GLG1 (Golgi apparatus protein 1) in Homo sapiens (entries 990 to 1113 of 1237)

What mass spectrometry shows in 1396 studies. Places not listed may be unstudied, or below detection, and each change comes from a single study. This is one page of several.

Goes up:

  HIV-1 and SARS-CoV-2 co-infection vs mock, in primary human brain astrocytes cultured from healthy cortical tissue: 1.4× (n=3)
  EBV infection (14 days) vs uninfected, in primary B cells isolated from human peripheral blood and cultured: 1.4× (n=3)
  EBV infection (28 days) vs uninfected, in primary B cells isolated from human peripheral blood and cultured: 1.7× (n=3)
  chronic granulomatous disease vs healthy, in purified blood neutrophil granulocytes from humans: 1.7× (n=5)
  TWS119 (7 µmol/L) vs DMSO, in chronically stimulated human primary CD8+ T cells expanded in culture: 1.6× (n=3)
  development group (neonates and infants) vs children and adults, in brain microvessels isolated from post-mortem human cortex: 1.5× (n=10)
  cortical organoids (IDMA medium) vs undifferentiated iPSCs, in 10-week cortical organoids differentiated from human induced pluripotent stem cells vs human induced pluripotent stem cells (UCLiOO017-A-1 line): 1.5× (n=3)
  neoplastic parenchyma vs histologically healthy acinar parenchyma, in microdissected parenchymal regions of pancreas from pancreatic ductal adenocarcinoma patients: 1.7× (n=9)
  YRDC knockdown vs control knockdown, both in high threonine medium, in human GSC456 glioblastoma stem cells: 1.4× (n=4)
  V8 protease (24 h) vs vehicle control, in culture medium of human HaCaT keratinocytes: 4.4× (n=5)
  chloroquine vs untreated, both DDI2 knockout, in human Hap1 cells: 1.4× (n=2)
  MRPS27 knockout vs wild type, in human HEK293 cells: 1.6× (n=4)
  chronic heat stress 39 °C for 4 days vs 37 °C, Hsp90β knockout, in human HEK293T cells: 1.5× (n=3)
  NDUFA8 knockout vs wild type, in human HEK293T cells: 1.5× (n=3)
  MG132 vs DMSO in complete medium, in human HEK293T cells: 4.2× (n=4)
  LYSET knockout vs wild type, in lysosomes purified from human HEK293T cells: 2× (n=3)
  MARCHF6 knockout vs non-targeting control, in human HEK293T cells: 1.3× (n=3)
  14 days on 2D polystyrene vs day 0, in CD34-positive hematopoietic stem cells from mobilized peripheral blood of healthy donors, expanded in vitro: 1.5× (n=4)
  14 days on 3D PDMS scaffolds vs day 0, in CD34-positive hematopoietic stem cells from mobilized peripheral blood of healthy donors, expanded in vitro: 1.7× (n=4)
  HNF4A DNA-binding domain deletion vs wild type, at day 9, in hepatic progenitor cells (day 9 of differentiation) derived from human embryonic stem cells: 4× (n=4)
  HNF4A SUMO consensus motif mutant (K365R, D367A) vs wild type, at day 9, in hepatic progenitor cells (day 9 of differentiation) derived from human embryonic stem cells: 1.7× (n=4)
  serum-free substitute vs fetal bovine serum at seeding, 3 weeks culture, in 3D spheroids of primary human hepatocytes: 1.5× (n=4)
  vaccinia virus infection (18 h) vs mock, in human HFFF-TERT fibroblasts, cell-surface glycoprotein enrichment: 4.6× (n=2)
  PHD2 and GSTP1 double knockout vs control, in human HT29 colorectal cancer cells: 1.7× (n=3)
  25 µM mitragynine (24 h) vs DMSO vehicle, in human HT-29 colorectal adenocarcinoma cells: 1.5× (n=5)
  day 7 vs day 0 of differentiation, in human imBMEP-A immortalized bone marrow erythroid progenitor cells: 5× (n=8)
  ATG12 knockout vs wild type, in day-12 induced neurons derived from human H9 embryonic stem cells: 1.3× (n=4)
  FAM134A/B/C, TEX264 and CCPG1 quintuple knockout vs wild type, in day-12 induced neurons derived from human H9 embryonic stem cells: 1.4× (n=3)
  ATG12 knockout vs wild type, in human H9 embryonic stem cell-derived induced neurons at day 20 of differentiation: 1.6× (n=4)
  day 60 vs day 5 of maturation, cTnC D65A mutant, in human iPSC-derived cardiomyocytes: 1.8× (n=3)
  day 11 of differentiation vs day 0 iPSCs, in human Ff-I01 iPSCs differentiated into hepatocyte-like cells in 2D culture: 1.5× (n=3)
  day 13 of differentiation vs day 0 iPSCs, in human Ff-I01 iPSCs differentiated into hepatocyte-like cells in 2D culture: 2.2× (n=3)
  day 17 of differentiation vs day 0 iPSCs, in human Ff-I01 iPSCs differentiated into hepatocyte-like cells in 2D culture: 2.3× (n=2)
  day 21 of differentiation vs day 0 iPSCs, in human Ff-I01 iPSCs differentiated into hepatocyte-like cells in 2D culture: 1.6× (n=3)
  chronic BRAF-inhibitor resistant vs parental, both DMSO-treated, in human K029A melanoma cells: 2× (n=3)
  ATP6V1E1 knockdown vs non-targeting control, in lysosomes isolated by Lyso-IP from human K562 CRISPRi cells (total lysosomal extract): 1.7× (n=3)
  hepatocellular carcinoma tumor vs adjacent non-tumor tissue, in liver tissue from patients with hepatocellular carcinoma: 1.6× (n=124)
  lymphocyte-rich hepatocellular carcinoma vs adjacent normal tissue, in formalin-fixed paraffin-embedded liver tissue from patients with hepatocellular carcinoma: 1.6× (n=13)
  severe alcohol-related hepatitis vs healthy liver, in RIPA-soluble protein fraction of human liver tissue: 2.9× (n=11)
  alcohol-related cirrhosis vs healthy liver, in RIPA-soluble protein fraction of human liver tissue: 1.9× (n=11)
  severe alcohol-related hepatitis vs healthy liver, in RIPA-insoluble protein fraction of human liver tissue: quantified only in Alcoholic hepatitis (n=11)
  severe alcohol-related hepatitis vs alcohol-related cirrhosis, in RIPA-insoluble protein fraction of human liver tissue: 2.7× (n=11)
  bicalutamide-resistant vs parental, in human LNCaP prostate cancer cells grown in 2D culture: 2.4× (n=3)
  apalutamide-resistant vs parental, in human LNCaP prostate cancer cells grown in 2D culture: 2.8× (n=3)
  bicalutamide-resistant vs parental, in human LNCaP prostate cancer cells grown as 3D organoids in matrix: 2.1× (n=4)
  apalutamide-resistant vs parental, in human LNCaP prostate cancer cells grown as 3D organoids in matrix: 2.1× (n=4)
  10 nM R1881 vs ethanol vehicle, in human LNCaP cells grown in charcoal-stripped serum medium: 1.5× (n=3)
  day 15 of differentiation vs day 0, wild type, in human LUHMES cells differentiated towards neurons in culture: 2.3× (n=3)
  idiopathic pulmonary fibrosis vs control, in lung tissue biopsies from adult patients: 1.6× (n=11)
  lung adenocarcinoma vs matched adjacent normal lung, in surgically resected lung tissue from lung adenocarcinoma patients: 2.2× (n=22)
  TGF-β1 (10 days) vs untreated, in human MCF10A cells: 1.5× (n=2)
  cisplatin-resistant vs cisplatin-sensitive, in human MDA-MB-231 triple-negative breast cancer cells: 3.1× (n=3)
  cisplatin-resistant vs cisplatin-sensitive, in human MDA-MB-231 triple-negative breast cancer cells: 2.9× (n=3)
  palbociclib (7 days) vs DMSO, in serum-containing medium, in human MDA-MB-231 breast cancer cells: 1.5× (n=2)
  radioresistant vs parental (radiosensitive), in human MDA-MB-231 triple-negative breast cancer cells: 2× (n=3)
  wild-type COX4I1 cDNA vs empty vector, in mitochondria isolated from COX4I1-knockout human MOLM-13 leukemia cells: 1.5× (n=3)
  ONECUT2 induction with doxycycline vs uninduced, in human NCI-H510 small cell lung cancer cells with doxycycline-inducible ONECUT2: 1.5× (n=4)
  JWJ-01-306 (5 days) vs DMSO, in human pancreatic ductal adenocarcinoma cells: 1.5× (n=3)
  sotorasib plus JWJ-01-306 vs sotorasib alone (5 days), in human pancreatic ductal adenocarcinoma cells: 1.7× (n=3)
  day 18 vs day 0 of neuronal induction, 2D culture, in human ReNcell neural stem cells differentiated into neurons: 1.4× (n=2)
  retinoic acid in 10% FBS for 6 days vs undifferentiated, in human SH-SY5Y neuroblastoma cells: 2.3× (n=3)
  EZH2 inhibitor vs DMSO, in human SU-DHL-6 diffuse large B cell lymphoma cells: 1.5× (n=4)
  FB23-2 (8 µM, 24 h) vs DMSO, in patient-derived SU-DIPGXIII diffuse midline glioma cells: 1.9× (n=3)
  MZ1-resistant vs parental, in human SUM159 breast cancer cells: 1.6× (n=4)
  hypoxia vs normoxia, both at pH 7.4, in human SW1222 colorectal cancer cells: 1.9× (n=3)
  SW620 vs SW480 cells, in human SW620 colorectal adenocarcinoma cells vs human SW480 colorectal adenocarcinoma cells: 1.6× (n=3)
  2% DMSO vs N2B27 medium without DMSO, in human naive pluripotent stem cells differentiated in 2D culture toward trophectoderm: 1.9×
  IDN-6556 added to TNF plus Smac mimetic (3 h), in culture supernatant of human U937 cells: 6.4× (n=4)
  etoposide-resistant WERI-ETOR vs parental WERI-RB1, in human WERI-RB1 retinoblastoma cells: 2.1× (n=5)
  GRASP55 knockout vs wild type, in secreted proteins in culture medium of human WI-26 fibroblasts: 1.6× (n=4)

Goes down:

  A922500 (DGAT1 inhibitor, 72 h) vs untreated, in human A375 melanoma cells: 1.6× (n=3)
  6-thioguanine vs untreated, in parental cells, in human A375 melanoma cells: 2× (n=3, technical repeats)
  actinomycin D + nutlin-3a vs untreated, in human A549 lung carcinoma cells (lysate): 1.6× (n=3)
  PR8 wild-type influenza A virus infection vs mock, in human A549 cells: 6.8× (n=6)
  PR8 virus with NS1 F103/M106 infection vs mock, in human A549 cells: 5× (n=6)
  influenza A virus infection (18 h) vs mock, in human A549 cells: 1.5× (n=3)
  TGS1 knockdown vs control shRNA, in human acute myeloid leukaemia cells: 1.5× (n=3)
  24 h after induction vs uninduced, both DMSO vehicle, in chromatin fraction of human BLaER1 cells: 1.8× (n=3)
  BT-549 triple-negative breast cancer cells vs non-tumorigenic MCF-10A cells, in human BT-549 breast cancer cells vs human MCF-10A breast epithelial cells: 2.1× (n=9)
  RS-35d (20 µM, 24 h) vs DMSO vehicle, in human BxPC-3 pancreatic ductal adenocarcinoma cells: 2.5× (n=3)
  SARS-CoV-2 infection (24 h) vs mock, in human Calu-3 cells: 1.6× (n=3)
  alpha variant SARS-CoV-2 (7 days) vs not infected, in human Calu-3 lung adenocarcinoma cells: 1.4× (n=3)
  subarachnoid hemorrhage vs control, in cerebrospinal fluid from human patients: 1.5× (n=4)
  cysteine vs untreated, in human cultured cells: 1.8× (n=3)
  DTT vs untreated, in human dermal fibroblasts: 2× (n=3)
  DTT vs no DTT, both with PDGF, in human dermal fibroblasts: 2.6× (n=3)
  3D bioreactor vs 2D plate culture, exomeres, in conditioned medium of human DiFi colorectal cancer cells: 7.8× (n=3)
  3D bioreactor vs 2D plate culture, supermeres, in conditioned medium of human DiFi colorectal cancer cells: 7.9× (n=3)
  HSV-1 RF (3 h) vs mock, in nuclear fraction of primary human foreskin fibroblasts: 1.6× (n=3)
  1 uM niclosamide vs DMSO, in human foreskin fibroblasts (HFF): 2× (n=3, technical repeats)
  HSV-1 infection 36 h vs 0 h, in human gingival fibroblasts cultured in vitro: 2.2× (n=3)
  HSV-1 infection 48 h vs 0 h, in human gingival fibroblasts cultured in vitro: 2.2× (n=3)
  HSV-1 infection 72 h vs 0 h, in human gingival fibroblasts cultured in vitro: 2.1× (n=3)
  high-irradiance blue light vs dark control, in human HaCaT keratinocytes: quantified only in control (n=3)
  high-irradiance red light vs dark control, in human HaCaT keratinocytes: quantified only in control (n=4)
  BRG1 knockout after 8 months vs early time point, in human HCT116 colorectal cancer cells: 1.4× (n=2)
  CB039 (24 h) vs DMSO, in human HCT-116 colon cancer cells: 1.6× (n=4)
  AAV5 triple transfection (72 h) vs mock transfection, in human FreeStyle 293-F (HEK293) suspension cells: 2.1× (n=3)
  hypoxia (1% O2, 1 week) vs normoxia (21% O2), in human HEK293 wild-type cells: 2.3× (n=3)
  HNF4A DNA-binding domain deletion vs wild type, at day 16, in immature hepatocytes (day 16 of differentiation) derived from human embryonic stem cells: 3.6× (n=4)
  HCMV infection (48 h) vs mock, in wild-type cells, in human HFF-1 foreskin fibroblasts: 5.6× (n=4)
  HCMV infection (72 h) vs mock, in wild-type cells, in human HFF-1 foreskin fibroblasts: 2.3× (n=4)
  HCMV infection (48 h) vs mock, in ZAP knockout cells, in human HFF-1 foreskin fibroblasts: 8.4× (n=4)
  HCMV infection (72 h) vs mock, in ZAP knockout cells, in human HFF-1 foreskin fibroblasts: 2.2× (n=4)
  MVA infection (8 h) vs mock-infected, in human HFFF-TERT telomerase-immortalised foreskin fibroblasts: 2.9× (n=2)
  MVA infection (12 h) vs mock-infected, in human HFFF-TERT telomerase-immortalised foreskin fibroblasts: 3.6× (n=2)
  MVA infection (18 h) vs mock-infected, in human HFFF-TERT telomerase-immortalised foreskin fibroblasts: 2.8× (n=2)
  MVA infection with cytosine arabinoside (18 h) vs mock-infected, in human HFFF-TERT telomerase-immortalised foreskin fibroblasts: 2.1× (n=2)
  heat-inactivated MVA (18 h) vs mock-infected, in human HFFF-TERT telomerase-immortalised foreskin fibroblasts: 5.5× (n=2)
  miR-940 overexpression vs control pre-miR transfection, in human HT-1080 fibrosarcoma cells: 1.9× (n=4)
  elesclomol with CuCl2 vs vehicle (DMSO), in human HT-1080 fibrosarcoma cells: 1.7× (n=3)
  NCGC-6782 (1 µM, 24 h) vs DMSO, in human HT-1080 cells: 1.6× (n=4)
  PSTK knockout vs wild type, both treated with BSO, in human HT-1080 cells: 1.9× (n=5)
  MERS-CoV infection (24 h) vs mock, in human Huh7 hepatoma cells: 1.4× (n=3)
  SARS-CoV infection (24 h) vs mock, in human Huh7 hepatoma cells: 1.5× (n=3)
  dengue virus 2 infection vs mock, in empty-vector control cells, in human Huh7.5 hepatoma cells transduced with lentivirus: 2.4× (n=5)
  day 10 vs day 0 of neuronal differentiation, in H9 human embryonic stem cells differentiating into induced neurons by NGN2 induction: 1.4× (n=2)
  day 12 vs day 0 of neuronal differentiation, in H9 human embryonic stem cells differentiating into induced neurons by NGN2 induction: 1.5× (n=2)
  day 60 vs day 5 of maturation, wild type, in human iPSC-derived cardiomyocytes: 1.8× (n=3)
  IFNγ plus LPS vs IL-4 (48 h), in macrophages differentiated from human induced pluripotent stem cells: 1.5× (n=3)
  10 nM obatoclax (24 h) vs DMSO, in P525L mutant FUS-eGFP neurons, in iPSC-derived neurons expressing FUS-eGFP: 1.9×
  day 7 of differentiation vs day 0 iPSCs, in human Ff-I01 iPSCs differentiated into hepatocyte-like cells in 2D culture: 1.4× (n=3)
  apical-out suspension culture vs Matrigel culture, both in differentiation medium for 6 days, in human jejunal enteroids derived from adult stem cells: 2.8× (n=4)
  differentiation day 4 (96 h) vs proliferating myoblasts (day -1), in immortalized human KM155C25 skeletal muscle satellite cells: 1.3× (n=3)